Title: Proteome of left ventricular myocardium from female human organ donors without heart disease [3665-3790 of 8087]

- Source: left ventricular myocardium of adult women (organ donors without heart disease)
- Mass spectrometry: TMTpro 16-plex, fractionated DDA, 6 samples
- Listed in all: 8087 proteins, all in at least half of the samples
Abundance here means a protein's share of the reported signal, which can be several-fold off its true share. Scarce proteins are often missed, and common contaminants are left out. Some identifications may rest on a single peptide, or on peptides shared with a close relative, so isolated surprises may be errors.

3665. TAOK3 Serine/threonine-protein kinase TAO3 — 21 ppm
3666. SEH1L Nucleoporin SEH1 — 21 ppm
3667. REEP6 Receptor expression-enhancing protein 6 — 21 ppm
3668. PTPN6 Tyrosine-protein phosphatase non-receptor type 6 — 21 ppm
3669. NPPB Natriuretic peptides B — 21 ppm
3670. CORIN Atrial natriuretic peptide-converting enzyme — 21 ppm
3671. LETMD1 LETM1 domain-containing protein 1 — 21 ppm
3672. COMMD1 COMM domain-containing protein 1 — 21 ppm
3673. DDO D-aspartate oxidase — 21 ppm
3674. MCMBP Mini-chromosome maintenance complex-binding protein — 21 ppm
3675. CDKN1B Cyclin-dependent kinase inhibitor 1B — 21 ppm
3676. PAXX Protein PAXX — 21 ppm
3677. VPS52 Vacuolar protein sorting-associated protein 52 homolog — 21 ppm
3678. NQO1 NAD(P)H dehydrogenase [quinone] 1 — 21 ppm
3679. ANP32E Acidic leucine-rich nuclear phosphoprotein 32 family member E — 21 ppm
3680. PDE2A cGMP-dependent 3',5'-cyclic phosphodiesterase — 21 ppm
3681. UTS2 Urotensin-2 — 21 ppm
3682. MRPL51 Large ribosomal subunit protein mL51 — 21 ppm
3683. HABP4 Intracellular hyaluronan-binding protein 4 — 21 ppm
3684. PUS1 Pseudouridylate synthase 1 homolog — 21 ppm
3685. TUBB4B Tubulin beta-4B chain — 21 ppm
3686. FITM1 Fat storage-inducing transmembrane protein 1 — 21 ppm
3687. S100B Protein S100-B — 21 ppm
3688. NFIC Nuclear factor 1 C-type — 21 ppm
3689. PPFIA1 Liprin-alpha-1 — 21 ppm
3690. SPPL2A Signal peptide peptidase-like 2A — 21 ppm
3691. ARHGAP12 Rho GTPase-activating protein 12 — 21 ppm
3692. COMMD7 COMM domain-containing protein 7 — 21 ppm
3693. SHMT1 Serine hydroxymethyltransferase, cytosolic — 21 ppm
3694. SYNJ1 Synaptojanin-1 — 21 ppm
3695. CLNS1A Methylosome subunit pICln — 21 ppm
3696. UBA7 Ubiquitin-like modifier-activating enzyme 7 — 21 ppm
3697. IRF2BPL Probable E3 ubiquitin-protein ligase IRF2BPL — 21 ppm
3698. IPO11 Importin-11 — 21 ppm
3699. AIFM2 Ferroptosis suppressor protein 1 — 20 ppm
3700. ABHD12 Lysophosphatidylserine lipase ABHD12 — 20 ppm
3701. KDSR 3-ketodihydrosphingosine reductase — 20 ppm
3702. MINDY1 Ubiquitin carboxyl-terminal hydrolase MINDY-1 — 20 ppm
3703. UAP1 UDP-N-acetylhexosamine pyrophosphorylase — 20 ppm
3704. C1QC Complement C1q subcomponent subunit C — 20 ppm
3705. OSBPL8 Oxysterol-binding protein-related protein 8 — 20 ppm
3706. PTX3 Pentraxin-related protein PTX3 — 20 ppm
3707. HLA-F HLA class I histocompatibility antigen, alpha chain F — 20 ppm
3708. LYRM2 LYR motif-containing protein 2 — 20 ppm
3709. IFIT3 Interferon-induced protein with tetratricopeptide repeats 3 — 20 ppm
3710. JCAD Junctional cadherin 5-associated protein — 20 ppm
3711. TIMM29 Mitochondrial import inner membrane translocase subunit Tim29 — 20 ppm
3712. UEVLD Ubiquitin-conjugating enzyme E2 variant 3 — 20 ppm
3713. C1orf198 Uncharacterized protein C1orf198 — 20 ppm
3714. GBP2 Guanylate-binding protein 2 — 20 ppm
3715. APBB1 Amyloid beta precursor protein binding family B member 1 — 20 ppm
3716. SLC25A6 ADP/ATP translocase 3 — 20 ppm
3717. ARHGAP25 Rho GTPase-activating protein 25 — 20 ppm
3718. RNF214 RING finger protein 214 — 20 ppm
3719. CDC73 Parafibromin — 20 ppm
3720. RCN2 Reticulocalbin-2 — 20 ppm
3721. CBX5 Chromobox protein homolog 5 — 20 ppm
3722. TAP1 Antigen peptide transporter 1 — 20 ppm
3723. ACACA Acetyl-CoA carboxylase 1 — 20 ppm
3724. TMEM87A Transmembrane protein 87A — 20 ppm
3725. SMARCE1 SWI/SNF-related matrix-associated actin-dependent regulator of chromatin subfamily E member 1 — 20 ppm
3726. SNW1 SNW domain-containing protein 1 — 20 ppm
3727. STAT6 Signal transducer and activator of transcription 6 — 20 ppm
3728. SENP8 Sentrin-specific protease 8 — 20 ppm
3729. MBNL1 Muscleblind-like protein 1 — 20 ppm
3730. ARL15 ADP-ribosylation factor-like protein 15 — 20 ppm
3731. CD74 HLA class II histocompatibility antigen gamma chain — 20 ppm
3732. NEDD1 Protein NEDD1 — 20 ppm
3733. MARCHF5 E3 ubiquitin-protein ligase MARCHF5 — 20 ppm
3734. RPA3 Replication protein A 14 kDa subunit — 20 ppm
3735. KBTBD11 Kelch repeat and BTB domain-containing protein 11 — 20 ppm
3736. ACTG1 Actin, cytoplasmic 2 — 20 ppm
3737. ADCY9 Adenylate cyclase type 9 — 20 ppm
3738. JCHAIN Immunoglobulin J chain — 20 ppm
3739. TBC1D5 TBC1 domain family member 5 — 20 ppm
3740. RBM15 RNA-binding protein 15 — 20 ppm
3741. RCC1L RCC1-like G exchanging factor-like protein — 20 ppm
3742. HLA-E HLA class I histocompatibility antigen, alpha chain E — 20 ppm
3743. BRAWNIN — 20 ppm
3744. CDK18 Cyclin-dependent kinase 18 — 20 ppm
3745. FAM210B Protein FAM210B, mitochondrial — 20 ppm
3746. MADD MAP kinase-activating death domain protein — 20 ppm
3747. IL16 Pro-interleukin-16 — 20 ppm
3748. SPECC1L Cytospin-A — 20 ppm
3749. NUDT12 NAD-capped RNA hydrolase NUDT12 — 20 ppm
3750. MTARC1 Mitochondrial amidoxime-reducing component 1 — 20 ppm
3751. CCDC9 Coiled-coil domain-containing protein 9 — 20 ppm
3752. PDPK1 3-phosphoinositide-dependent protein kinase 1 — 20 ppm
3753. PLA2G4C Cytosolic phospholipase A2 gamma — 20 ppm
3754. PZP Pregnancy zone protein — 20 ppm
3755. NMNAT1 Nicotinamide/nicotinic acid mononucleotide adenylyltransferase 1 — 20 ppm
3756. WLS Protein wntless homolog — 20 ppm
3757. GLA Alpha-galactosidase A — 19 ppm
3758. ISG15 Ubiquitin-like protein ISG15 — 19 ppm
3759. NUDCD2 NudC domain-containing protein 2 — 19 ppm
3760. GAK Cyclin-G-associated kinase — 19 ppm
3761. C1orf50 Uncharacterized protein C1orf50 — 19 ppm
3762. MYADM Myeloid-associated differentiation marker — 19 ppm
3763. MICALL1 MICAL-like protein 1 — 19 ppm
3764. UPF2 Regulator of nonsense transcripts 2 — 19 ppm
3765. MTHFD2 Bifunctional methylenetetrahydrofolate dehydrogenase/cyclohydrolase, mitochondrial — 19 ppm
3766. SGCE Epsilon-sarcoglycan — 19 ppm
3767. SNRPD3 Small nuclear ribonucleoprotein Sm D3 — 19 ppm
3768. SEPTIN10 Septin-10 — 19 ppm
3769. PPP1R13B Apoptosis-stimulating of p53 protein 1 — 19 ppm
3770. VPS33B Vacuolar protein sorting-associated protein 33B — 19 ppm
3771. MYH15 Myosin-15 — 19 ppm
3772. LYNX1 Ly-6/neurotoxin-like protein 1 — 19 ppm
3773. C4B Complement C4-B — 19 ppm
3774. UQCC1 Ubiquinol-cytochrome c reductase complex assembly factor 1 — 19 ppm
3775. ATG5 Autophagy protein 5 — 19 ppm
3776. ARHGEF11 Rho guanine nucleotide exchange factor 11 — 19 ppm
3777. RCC2 Protein RCC2 — 19 ppm
3778. CDH19 Cadherin-19 — 19 ppm
3779. OLFML3 Olfactomedin-like protein 3 — 19 ppm
3780. SERF2 Small EDRK-rich factor 2 — 19 ppm
3781. SCAMP2 Secretory carrier-associated membrane protein 2 — 19 ppm
3782. ARHGEF37 Rho guanine nucleotide exchange factor 37 — 19 ppm
3783. TIMP1 Metalloproteinase inhibitor 1 — 19 ppm
3784. PIN4 Peptidyl-prolyl cis-trans isomerase NIMA-interacting 4 — 19 ppm
3785. RPS29 Small ribosomal subunit protein uS14 — 19 ppm
3786. ARL6IP1 ADP-ribosylation factor-like protein 6-interacting protein 1 — 19 ppm
3787. GATC Glutamyl-tRNA(Gln) amidotransferase subunit C, mitochondrial — 19 ppm
3788. PRPS1 Ribose-phosphate pyrophosphokinase 1 — 19 ppm
3789. OAS2 2'-5'-oligoadenylate synthase 2 — 19 ppm
3790. TMED8 Protein TMED8 — 19 ppm